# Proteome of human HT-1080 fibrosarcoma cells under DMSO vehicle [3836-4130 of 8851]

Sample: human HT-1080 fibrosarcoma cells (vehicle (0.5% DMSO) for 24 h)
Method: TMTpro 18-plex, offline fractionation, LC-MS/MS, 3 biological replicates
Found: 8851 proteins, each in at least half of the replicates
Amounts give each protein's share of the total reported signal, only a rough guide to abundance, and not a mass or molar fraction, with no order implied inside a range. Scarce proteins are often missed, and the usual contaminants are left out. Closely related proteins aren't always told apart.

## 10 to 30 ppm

| gene name | accession |
| --- | --- |
| AAGAB | Q6PD74 |
| ACADSB | P45954 |
| ACSS2 | Q9NR19 |
| ADD3 | Q9UEY8 |
| ADGRE5 | P48960 |
| AK6 | Q9Y3D8 |
| AKAP11 | Q9UKA4 |
| ALDH1L1 | O75891 |
| AMFR | Q9UKV5 |
| AMOTL2 | Q9Y2J4 |
| ANKMY2 | Q8IV38 |
| ANKRD13A | Q8IZ07 |
| ARHGAP17 | Q68EM7 |
| ARHGEF11 | O15085 |
| ARHGEF18 | Q6ZSZ5 |
| ARMCX3 | Q9UH62 |
| ASPM | A0A7P0Z491 |
| ATG13 | O75143 |
| ATRIP | Q8WXE1 |
| ATRN | O75882 |
| BAIAP2L1 | Q9UHR4 |
| BECN1 | Q14457 |
| BEND3 | Q5T5X7 |
| BIRC2 | E9PMH5 |
| BRCA2 | P51587 |
| BTBD2 | Q9BX70 |
| C11orf54 | Q9H0W9 |
| C12orf43 | F5H7W8 |
| C2CD5 | Q86YS7 |
| CADM1 | A0A087X1W8 |
| CALCOCO2 | Q13137 |
| CAMK4 | Q16566 |
| CAPN15 | O75808 |
| CASC3 | O15234 |
| CBL | P22681 |
| CCDC59 | Q9P031 |
| CCDC90B | Q9GZT6 |
| CCND1 | P24385 |
| CD276 | Q5ZPR3 |
| CDCA2 | Q69YH5 |
| CDKN1A | P38936 |
| CELSR1 | A0A6I8PRU0 |
| CEP131 | Q9UPN4 |
| CEP85 | Q6P2H3 |
| CERS2 | Q96G23 |
| CIZ1 | F5H2X7 |
| CKAP2 | Q8WWK9 |
| CKAP2L | Q8IYA6 |
| CLMN | Q96JQ2 |
| COG6 | Q9Y2V7 |
| COG8 | Q96MW5 |
| COMMD9 | Q9P000 |
| CPS1 | P31327 |
| CT55 | Q8WUE5 |
| CTAG1A | A0A0A0MTT5 |
| CTIF | O43310 |
| CTU1 | Q7Z7A3 |
| CWC15 | Q9P013 |
| CYRIA | Q9H0Q0 |
| DCAF6 | Q58WW2 |
| DCP1A | Q9NPI6 |
| DENND10 | Q8TCE6 |
| DHPS | P49366 |
| DNTTIP1 | Q9H147 |
| DPH1 | Q9BZG8 |
| DPH6 | Q7L8W6 |
| EDRF1 | Q3B7T1 |
| EHMT1 | Q9H9B1 |
| EIF1AD | Q8N9N8 |
| ELMOD2 | Q8IZ81 |
| ELP4 | G5E9D4 |
| EML2 | O95834 |
| ENY2 | Q9NPA8 |
| ETHE1 | M0QXB5 |
| EXOC6 | Q8TAG9 |
| EXOSC1 | Q9Y3B2 |
| FAM76B | Q5HYJ3 |
| FAM98A | Q8NCA5 |
| FBXO30 | Q8TB52 |
| FERMT1 | Q9BQL6 |
| FGF2 | P09038 |
| FNTA | P49354 |
| FUCA2 | Q9BTY2 |
| GALNS | P34059 |
| GAS6 | Q14393 |
| GGNBP2 | Q9H3C7 |
| GINS3 | Q9BRX5 |
| GLRX | P35754 |
| GNG10 | P50151 |
| GNPNAT1 | Q96EK6 |
| GRAMD1A | Q96CP6 |
| GRAMD1B | A0A1B0GUD6 |
| H2AX | P16104 |
| HAUS3 | Q68CZ6 |
| hCG_1984214 | I3L0E3 |
| HEATR5A | F5H619 |
| HERC1 | Q15751 |
| HIRIP3 | Q9BW71 |
| HLA-C | P10321 |
| HLCS | P50747 |
| HSPBAP1 | Q96EW2 |
| HTRA1 | Q92743 |
| HTRA2 | O43464 |
| IFI35 | P80217 |
| IKBKB | O14920 |
| IMPA1 | P29218 |
| IMPDH1 | P20839 |
| INTS12 | Q96CB8 |
| IRF3 | Q14653 |
| ITGA11 | Q9UKX5 |
| IVL | P07476 |
| KAT8 | Q9H7Z6 |
| KCTD10 | Q9H3F6 |
| KCTD15 | Q96SI1 |
| KHDRBS3 | A0A994J7I5 |
| KIF13B | Q9NQT8 |
| KIF3B | O15066 |
| KIF5C | O60282 |
| KLHL11 | Q9NVR0 |
| LAMTOR1 | Q6IAA8 |
| LAMTOR5 | O43504 |
| LCMT1 | Q9UIC8 |
| LIMD1 | Q9UGP4 |
| LIPA | P38571 |
| LPCAT4 | Q643R3 |
| LRP10 | Q7Z4F1 |
| LRRC8C | Q8TDW0 |
| LZTFL1 | Q9NQ48 |
| MACO1 | Q8N5G2 |
| MACROH2A2 | Q9P0M6 |
| MAFF | Q9ULX9 |
| MAFG | O15525 |
| MALT1 | Q9UDY8 |
| MAN1A1 | P33908 |
| MAN1A2 | O60476 |
| MAP2K4 | P45985 |
| MAP4K5 | Q9Y4K4 |
| MB21D2 | Q8IYB1 |
| MBD2 | Q9UBB5 |
| MBOAT2 | Q6ZWT7 |
| MCRIP1 | I3L4Q0 |
| MFSD10 | Q14728 |
| MGAT4B | Q9UQ53 |
| MGAT5 | Q09328 |
| MGST3 | Q5VV89 |
| MIEF1 | B0QY95 |
| MIOS | Q9NXC5 |
| MLF2 | Q15773 |
| MPV17 | P39210 |
| MPZL1 | O95297 |
| MRFAP1 | Q9Y605 |
| MRPL55 | Q7Z7F7 |
| MSMO1 | Q15800 |
| MT-ND5 | P03915 |
| MTFP1 | Q9UDX5 |
| MTG1 | Q9BT17 |
| MTRES1 | A0A0D9SEI0 |
| MVB12A | Q96EY5 |
| NAB2 | Q15742 |
| NACA2 | Q9H009 |
| NAGLU | P54802 |
| NDUFA5 | Q16718 |
| NECAP2 | Q9NVZ3 |
| NEK7 | Q8TDX7 |
| NELFA | A0A0C4DFX9 |
| NOP9 | Q86U38 |
| NUDT2 | P50583 |
| OBI1 | Q5W0B1 |
| OTUD6B | Q8N6M0 |
| OTUD7B | Q6GQQ9 |
| PAXX | Q9BUH6 |
| PDK1 | Q15118 |
| PDPK1 | O15530 |
| PDRG1 | Q9NUG6 |
| PDZD8 | Q8NEN9 |
| PEAK1 | Q9H792 |
| PEX3 | P56589 |
| PHACTR4 | Q8IZ21 |
| PHKB | Q93100 |
| PIGK | Q92643 |
| PIGU | Q9H490 |
| PLD2 | O14939 |
| PLEKHM2 | Q8IWE5 |
| PLGRKT | Q9HBL7 |
| PLS1 | Q14651 |
| POLD3 | Q15054 |
| POLG | P54098 |
| POLR1D | P0DPB6 |
| POLR2G | P62487 |
| POTEJ | P0CG39 |
| PPCS | Q9HAB8 |
| PPM1B | O75688 |
| PPOX | P50336 |
| PPP1R12C | Q9BZL4 |
| PPP4C | P60510 |
| PRCC | Q92733 |
| PREX1 | Q8TCU6 |
| PRMT6 | Q96LA8 |
| PSD3 | Q9NYI0 |
| PSMC3IP | Q9P2W1 |
| QSOX1 | O00391 |
| QTRT1 | Q9BXR0 |
| RBM45 | Q8IUH3 |
| RBX1 | P62877 |
| RELL1 | Q8IUW5 |
| RETSAT | Q6NUM9 |
| RGS20 | O76081 |
| RMND5A | Q9H871 |
| RNF114 | Q9Y508 |
| RNGTT | O60942 |
| RPS19BP1 | Q86WX3 |
| SCML2 | Q9UQR0 |
| SCO2 | O43819 |
| SDHAF2 | Q9NX18 |
| SELENOO | Q9BVL4 |
| SF3B5 | Q9BWJ5 |
| SH3BP1 | Q9Y3L3 |
| SHTN1 | A0MZ66 |
| SIN3B | O75182 |
| SLAIN2 | Q9P270 |
| SLC14A1 | Q13336 |
| SLC35F6 | Q8N357 |
| SLC39A10 | Q9ULF5 |
| SLC43A3 | Q8NBI5 |
| SLC7A1 | P30825 |
| SMAP | O00193 |
| SMARCAL1 | Q9NZC9 |
| SMG6 | Q86US8 |
| SMG8 | Q8ND04 |
| SMG9 | Q9H0W8 |
| SMN1 | E7EQZ4 |
| SMYD5 | Q6GMV2 |
| SNAPC1 | Q16533 |
| SNX4 | O95219 |
| SPAG5 | Q96R06 |
| SPDL1 | Q96EA4 |
| SRP19 | P09132 |
| STRBP | Q96SI9 |
| STXBP1 | P61764 |
| SYNJ1 | J3KQV8 |
| TAF10 | Q12962 |
| TAF4 | O00268 |
| TAF7 | Q15545 |
| TBC1D17 | Q9HA65 |
| TBC1D2B | Q9UPU7 |
| TCAF1 | Q9Y4C2 |
| TDP2 | O95551 |
| TFB1M | Q8WVM0 |
| TFCP2 | Q12800 |
| TIA1 | P31483 |
| TIMELESS | Q9UNS1 |
| TIMP2 | P16035 |
| TLE1 | Q04724 |
| TMEM181 | Q9P2C4 |
| TMEM41B | Q5BJD5 |
| TMEM9 | B1ALM5 |
| TOMM7 | Q9P0U1 |
| TONSL | Q96HA7 |
| TOP3A | Q13472 |
| TOPBP1 | Q92547 |
| TPRKB | Q9Y3C4 |
| TRA2A | Q13595 |
| TRAM2 | Q15035 |
| TRAPPC13 | A5PLN9 |
| TRAPPC2L | H3BP13 |
| TRIM22 | Q8IYM9 |
| TSPAN14 | Q8NG11 |
| TTC39C | Q8N584 |
| TTI1 | O43156 |
| TTYH3 | Q9C0H2 |
| TUBGCP6 | Q96RT7 |
| TWNK | Q96RR1 |
| TXNRD1 | Q16881 |
| UAP1L1 | Q3KQV9 |
| UBE2E3 | Q969T4 |
| UBE2V2 | Q15819 |
| UBIAD1 | Q9Y5Z9 |
| UIMC1 | Q96RL1 |
| UQCC2 | Q9BRT2 |
| URI1 | O94763 |
| UTP3 | Q9NQZ2 |
| VPS26C | O14972 |
| VPS37B | Q9H9H4 |
| VPS50 | Q96JG6 |
| WBP2 | Q969T9 |
| WDFY3 | Q8IZQ1 |
| WDR55 | Q9H6Y2 |
| YJU2 | Q9BW85 |
| ZCCHC9 | Q8N567 |
| ZFHX3 | Q15911 |
| ZFP36L1 | Q07352 |
| ZMYM2 | Q9UBW7 |
| ZNF106 | H3BSS6 |
| ZNF148 | Q9UQR1 |
| ZNF318 | Q5VUA4 |